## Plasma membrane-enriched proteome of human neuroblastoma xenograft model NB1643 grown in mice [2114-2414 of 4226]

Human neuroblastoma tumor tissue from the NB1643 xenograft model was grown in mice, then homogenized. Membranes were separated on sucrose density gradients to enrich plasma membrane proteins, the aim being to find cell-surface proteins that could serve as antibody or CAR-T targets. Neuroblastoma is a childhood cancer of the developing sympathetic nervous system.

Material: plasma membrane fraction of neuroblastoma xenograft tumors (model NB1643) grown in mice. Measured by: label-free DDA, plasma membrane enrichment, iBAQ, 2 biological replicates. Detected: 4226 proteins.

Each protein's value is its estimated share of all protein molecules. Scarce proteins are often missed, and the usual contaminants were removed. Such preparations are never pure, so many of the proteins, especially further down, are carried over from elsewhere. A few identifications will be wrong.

rank,symbol,share (ppm),usual_location
2114,KPNA6/KPNA5,21,
2115,MCM5,21,nucleus and chromosome
2116,TENM3,21,cell membrane and cell projection
2117,RBBP9,21,
2118,B3GAT3,21,Golgi
2119,TMEM169,21,membrane
2120,FAM177A1,21,
2121,USP7,21,nucleus and cytoplasm
2122,PAG1,21,cell membrane
2123,G3BP1,21,cytoplasm and cytosol
2124,UBXN7,21,nucleus
2125,LONP1,21,mitochondrion
2126,ADGRL2,21,postsynaptic cell membrane
2127,ECI1,21,mitochondrion
2128,ELP1,21,cytoplasm and nucleus
2129,TPP2,21,cytoplasm and nucleus
2130,RMND1,21,mitochondrion
2131,CLPB,21,mitochondrion
2132,NCALD,21,
2133,STXBP4,21,cytoplasm
2134,ASF1B,21,nucleus and cytoplasm
2135,TBPL1,21,cytoplasm and nucleus
2136,ARMCX2,21,mitochondrion
2137,RNF7,21,cytoplasm and nucleus
2138,BNIP1,21,endoplasmic reticulum and mitochondrion
2139,ZNF512,21,nucleus
2140,HNRNPH3,21,nucleus
2141,DEK,21,nucleus
2142,DNM3,21,cytoplasm and cytoskeleton
2143,AGPAT5,20,endoplasmic reticulum and nucleus
2144,RPL34,20,cytoplasm and cytosol
2145,CLCN4,20,early endosome membrane and late endosome membrane
2146,GMEB2,20,nucleus and cytoplasm
2147,SLC12A9,20,cell membrane and lysosome
2148,CLCC1,20,endoplasmic reticulum
2149,IPO4,20,cytoplasm and nucleus
2150,ATP6AP2,20,endoplasmic reticulum and lysosome
2151,CCDC51,20,mitochondrion
2152,POLR2D,20,nucleus
2153,RAB39A,20,cell membrane and cytoplasmic vesicle
2154,LETMD1,20,mitochondrion and nucleus
2155,ADGRL1,20,cell membrane and cell projection
2156,TVP23B/TVP23C,20,membrane
2157,PDGFRB,20,cell membrane and cytoplasmic vesicle
2158,USP24,20,
2159,RAB33A,20,cell membrane
2160,MRPS6,20,mitochondrion
2161,DAZAP1,20,cytoplasm and nucleus
2162,TBCC,20,cytoplasm
2163,FGG,20,secreted
2164,AP1S1,20,Golgi and cytoplasmic vesicle membrane
2165,SYVN1,20,endoplasmic reticulum
2166,PLCB4,20,cell membrane
2167,PAM,20,cytoplasmic vesicle and secretory vesicle membrane
2168,MCM6,20,nucleus and chromosome
2169,NAPG,20,membrane and Golgi
2170,UFL1,19,endoplasmic reticulum and cytoplasm
2171,PLXNC1,19,membrane
2172,NUDT1,19,cytoplasm and cytosol
2173,SGPL1,19,endoplasmic reticulum
2174,PPIF,19,mitochondrion
2175,PPA2,19,mitochondrion
2176,CSNK1A1,19,cytoplasm and cytoskeleton
2177,DAGLB,19,cell membrane
2178,SHD,19,
2179,CHRM2,19,cell membrane and postsynaptic cell membrane
2180,DOLPP1,19,endoplasmic reticulum
2181,EDC3,19,cytoplasm and p-body
2182,MRPL3,19,mitochondrion
2183,ARL10,19,
2184,XRN2,19,nucleus and nucleolus
2185,ATG4B,19,cytoplasm and cytosol
2186,TMEM126B,19,mitochondrion
2187,SF3A3,19,nucleus
2188,GIPC1,19,cytoplasm and membrane
2189,JMJD6,19,nucleus and nucleoplasm
2190,TMEM259,19,endoplasmic reticulum
2191,SRSF6,19,nucleus
2192,NUP54,19,nucleus and nuclear pore complex
2193,CPSF6,19,nucleus and nucleoplasm
2194,ATP7A,19,Golgi and cell membrane
2195,PTPRS,19,cell membrane and cell projection
2196,MAT2B,19,
2197,TMEM132E,19,membrane
2198,DDA1,19,
2199,FBXO41,19,
2200,MEST,19,endoplasmic reticulum
2201,MTA2,19,nucleus
2202,TMEM126A,19,mitochondrion
2203,ITGA2,19,membrane
2204,BMERB1,19,
2205,ZC3HC1,19,nucleus
2206,SUCLG1,19,mitochondrion
2207,PLOD1,19,rough endoplasmic reticulum membrane
2208,NUP205,19,nucleus and nuclear pore complex
2209,LRRC8B,19,cell membrane and endoplasmic reticulum
2210,PVR,19,cell membrane and secreted
2211,ELAVL1,18,cytoplasm and nucleus
2212,RAB13,18,cell membrane and cytoplasmic vesicle membrane
2213,BCAS2,18,nucleus and nucleolus
2214,UBE2T,18,nucleus
2215,CBS,18,cytoplasm and nucleus
2216,NUP133,18,nucleus and nuclear pore complex
2217,CHRM3,18,cell membrane and postsynaptic cell membrane
2218,PLPP6,18,endoplasmic reticulum and nucleus
2219,ARL3,18,Golgi and cytoplasm
2220,CAVIN1,18,membrane and caveola
2221,ALG3,18,endoplasmic reticulum
2222,RABGAP1,18,cytoplasm and cytosol
2223,LACTB2,18,mitochondrion
2224,GGH,18,secreted and extracellular space
2225,UBAP2L,18,nucleus and chromosome
2226,ANKRD46,18,membrane
2227,TOR1AIP2,18,endoplasmic reticulum and nucleus
2228,HSPA4L,18,cytoplasm and nucleus
2229,TCEA1,18,nucleus
2230,ACSL4,18,mitochondrion and peroxisome
2231,FLNC,18,cytoplasm and membrane
2232,LMBRD1,18,endoplasmic reticulum and lysosome
2233,PPP6R3,18,cytoplasm and nucleus
2234,ARPC5,18,cytoplasm and cytoskeleton
2235,SMARCA5,18,nucleus and chromosome
2236,RNASEH2C,18,nucleus
2237,SDC3,18,cell membrane
2238,PITPNC1,18,cytoplasm
2239,RUNDC3A,18,
2240,CNOT1,18,cytoplasm and p-body
2241,XXYLT1,18,endoplasmic reticulum
2242,PPP1R9B,18,cytoplasm and cytoskeleton
2243,POLR1D,18,nucleus and nucleolus
2244,NCR3LG1,18,cell membrane
2245,DLGAP4,18,membrane
2246,GAPVD1,18,membrane and endosome
2247,CCDC32,18,membrane and coated pit
2248,BRIX1,18,nucleus and nucleolus
2249,SPAG9,17,cytoplasm and perinuclear region
2250,DCUN1D3,17,cell membrane and cytoplasm
2251,ARMCX1,17,mitochondrion
2252,CLMP,17,cell junction and tight junction
2253,SAAL1,17,nucleus
2254,NTPCR,17,
2255,OXA1L,17,mitochondrion
2256,PPP4C,17,cytoplasm and nucleus
2257,CYGB,17,cytoplasm and nucleus
2258,LRRC4B,17,membrane and presynaptic cell membrane
2259,SNRPA1,17,nucleus
2260,TMEM104,17,membrane
2261,CNOT9,17,nucleus and cytoplasm
2262,FAM8A1,17,membrane
2263,MFN1,17,mitochondrion and cytoplasm
2264,AP3B2,17,cytoplasmic vesicle and clathrin-coated vesicle membrane
2265,PNO1,17,nucleus and nucleolus
2266,PPAT,17,
2267,CBARP,17,cytoplasmic vesicle and secretory vesicle
2268,MRPL53,17,mitochondrion
2269,ASIC1,17,cell membrane and postsynaptic cell membrane
2270,CHORDC1,17,
2271,NCDN,17,cytoplasm and cytosol
2272,CAMK1D,17,cytoplasm and nucleus
2273,METAP2,17,cytoplasm
2274,DNAJB6,17,cytoplasm and perinuclear region
2275,DRAP1,17,nucleus
2276,STUB1,17,cytoplasm and nucleus
2277,BBC3,17,mitochondrion
2278,CLCN5,17,Golgi and endosome membrane
2279,ALDH9A1,17,cytoplasm and cytosol
2280,ARPP19,17,cytoplasm
2281,STIM1,17,cell membrane and endoplasmic reticulum
2282,PGM3,17,
2283,PYGM,17,
2284,CANT1,17,endoplasmic reticulum and Golgi
2285,NPM3,17,nucleus and nucleolus
2286,TMEM115,17,Golgi
2287,BMPR1A,17,cell membrane and cell surface
2288,SLC25A12,17,mitochondrion
2289,PLBD2,16,lysosome
2290,POMGNT2,16,endoplasmic reticulum
2291,IGF1R,16,cell membrane
2292,HSPA2,16,cytoplasm and cytoskeleton
2293,MAP4,16,cytoplasm and cytoskeleton
2294,GSTA4,16,cytoplasm
2295,OSBP,16,cytoplasm and cytosol
2296,SLC39A3,16,cell membrane and apical cell membrane
2297,PLAA,16,nucleus and cytoplasm
2298,ELAPOR2,16,cell membrane
2299,CDK5RAP3,16,endoplasmic reticulum and cytoplasm
2300,ABI1,16,cytoplasm and nucleus
2301,CNOT7,16,nucleus and cytoplasm
2302,RPTOR,16,lysosome and cytoplasm
2303,RMDN1,16,cytoplasm and cytoskeleton
2304,COX20,16,mitochondrion
2305,ANKLE2,16,endoplasmic reticulum
2306,GPRC5B,16,cell membrane and cytoplasmic vesicle membrane
2307,CAPRIN1,16,cytoplasm and cytoplasmic ribonucleoprotein granule
2308,AP1B1,16,Golgi and cytoplasmic vesicle
2309,XPOT,16,nucleus and cytoplasm
2310,B3GLCT,16,endoplasmic reticulum
2311,CBX1,16,nucleus
2312,NACAD,16,cytoplasm and nucleus
2313,CERS1,16,endoplasmic reticulum
2314,EXOSC8,16,cytoplasm and nucleus
2315,FGB,16,secreted
2316,SMC4,16,nucleus and cytoplasm
2317,IRF2BP2,16,cytoplasm and nucleus
2318,MAPK8,16,cytoplasm and nucleus
2319,ICAM2,16,membrane and cell projection
2320,G3BP2,16,cytoplasm and stress granule
2321,PIGT,16,endoplasmic reticulum
2322,OAT,16,mitochondrion
2323,SPG21,16,cytoplasm and cytosol
2324,MANEAL,16,Golgi
2325,MRPL44,16,mitochondrion
2326,ASRGL1,16,cytoplasm
2327,DDR2,16,cell membrane
2328,SH2D3C,16,cytoplasm and cell membrane
2329,LARP1,16,cytoplasm and cytoplasmic granule
2330,SEC16A,16,endoplasmic reticulum and Golgi
2331,MCAM,16,membrane
2332,LSM14B,16,cytoplasm and cytoplasmic ribonucleoprotein granule
2333,MIX23,16,
2334,SLC25A20,16,mitochondrion
2335,ZFPL1,16,Golgi
2336,LNPEP,16,cell membrane and secreted
2337,ARHGEF7,16,cell junction and focal adhesion
2338,TBRG4,16,mitochondrion
2339,CACHD1,16,membrane
2340,AFDN,16,cell junction and adherens junction
2341,GOLT1B,15,Golgi
2342,SLC38A9,15,lysosome and late endosome membrane
2343,POLR3GL,15,nucleus
2344,IDH3A,15,mitochondrion
2345,PRKAA1,15,cytoplasm and nucleus
2346,BCL7A,15,
2347,DNAJC9,15,nucleus and cytoplasm
2348,FBLL1,15,nucleus and nucleolus
2349,IDH3B,15,mitochondrion
2350,PGS1,15,mitochondrion
2351,TOP1,15,nucleus and nucleolus
2352,GTF2F1,15,nucleus
2353,PTX3,15,secreted
2354,CUL1,15,
2355,LIG3,15,mitochondrion and nucleus
2356,CCDC43,15,
2357,ATP2B4,15,cell membrane and cell projection
2358,EXOC1,15,midbody and midbody ring
2359,GGCT,15,
2360,SNRPB2,15,nucleus
2361,DNAJB1,15,cytoplasm and nucleus
2362,AAGAB,15,cytoplasm and cytosol
2363,TOR1A,15,endoplasmic reticulum and nucleus
2364,PRRC1,15,Golgi and cytoplasm
2365,DNAJC3,15,endoplasmic reticulum
2366,ABHD16A,15,membrane
2367,VEGFA,15,cytoplasm and nucleus
2368,SUMO1,15,nucleus and cytoplasm
2369,COX7C,15,mitochondrion
2370,SYMPK,15,cytoplasm and cytoskeleton
2371,AP1G1,15,Golgi and cytoplasmic vesicle
2372,CSNK1G3,15,cytoplasm
2373,CSDE1,15,cytoplasm and stress granule
2374,PYCR2,15,cytoplasm and mitochondrion
2375,EIF3E,15,cytoplasm and nucleus
2376,MPST,15,cytoplasm and mitochondrion
2377,PHOX2A,15,nucleus
2378,ABI2,15,cytoplasm and nucleus
2379,VTN,15,secreted and extracellular space
2380,PICALM,15,cell membrane and membrane
2381,SLC35G2,15,cell membrane and cytoplasmic vesicle
2382,PDXK,15,cytoplasm and cytosol
2383,RNF170,15,endoplasmic reticulum
2384,ANK3,15,cytoplasm and cytoskeleton
2385,PARP16,15,endoplasmic reticulum
2386,DOCK10,15,nucleus and cytoplasm
2387,GADD45GIP1,15,mitochondrion and nucleus
2388,NEU3,15,cell membrane and membrane
2389,ACBD3,15,Golgi and mitochondrion
2390,RGS7,15,cytoplasm and cytosol
2391,STOM,15,cell membrane and cytoplasm
2392,ELOVL6,15,endoplasmic reticulum
2393,GOLGA5,14,Golgi
2394,TMEFF1,14,cell membrane
2395,GRIA2,14,cell membrane and postsynaptic cell membrane
2396,PCNP,14,nucleus
2397,KIAA1549,14,membrane and cell projection
2398,DIRAS1,14,cell membrane
2399,ARMCX3,14,mitochondrion and cytoplasm
2400,NUP160,14,nucleus and nuclear pore complex
2401,SLC35B2,14,Golgi
2402,RAB22A,14,endosome membrane and cell membrane
2403,TELO2,14,cytoplasm and membrane
2404,CTHRC1,14,secreted and extracellular space
2405,SV2B,14,cytoplasmic vesicle and secretory vesicle
2406,PHF5A,14,nucleus
2407,COASY,14,cytoplasm and mitochondrion
2408,ACAA2,14,mitochondrion
2409,NRDC,14,mitochondrion and cell projection
2410,LYPLA1,14,cytoplasm and cell membrane
2411,ASPH,14,endoplasmic reticulum and sarcoplasmic reticulum membrane
2412,HYPK,14,nucleus and cytoplasm
2413,MYO5A,14,
2414,EIF2B4,14,cytoplasm and cytosol